Title: Y105C5B.9, Phytanoyl-CoA dioxygenase domain-containing protein 1 homolog, Caenorhabditis elegans [Q9NAM7]

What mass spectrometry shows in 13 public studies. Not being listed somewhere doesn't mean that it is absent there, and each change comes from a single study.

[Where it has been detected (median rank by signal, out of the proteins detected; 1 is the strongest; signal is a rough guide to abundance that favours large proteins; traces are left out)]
- dauer larva  #1200 of 3100 (1 study)
- whole organism  #1900 of 4100 (4 studies, 1400 to 2400)
- whole animal  #2500 of 5200 (2 studies, 2500 to 2600)
- L4 larva  #3000 of 6000 (1 study)
- larva  #2300 of 3300 (1 study)
- young adult  #3100 of 5200 (2 studies, 2300 to 3800)
- whole body  #3300 of 5100 (3 studies, 3300 to 3700)

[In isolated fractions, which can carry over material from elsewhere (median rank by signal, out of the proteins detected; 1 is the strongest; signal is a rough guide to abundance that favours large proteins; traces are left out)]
- whole-animal lysate, soluble fraction  #1100 of 4000 (1 study)

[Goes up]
- whole adult Caenorhabditis elegans worms fed E. coli HT115; tif-1A RNAi vs control RNAi at adult day 12: 4.5× (n=5)
- young adult Caenorhabditis elegans worms; vhl-1(ok161) mutant vs wild type: 1.7× (n=3)

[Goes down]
- whole daf-2(e1370) mutant Caenorhabditis elegans larvae; L3 larvae (exiting dauer) vs dauer larvae: 5× (n=3)
- whole adult Caenorhabditis elegans worms fed E. coli HT115; adult day 12 vs adult day 2, both control RNAi: 5× (n=5)
- whole 4-day-old adult Caenorhabditis elegans EG1285 unc-47p::GFP GABAergic reporter worms; 200 µg/mL silica nanoparticles vs water mock control: 2.4× (n=6)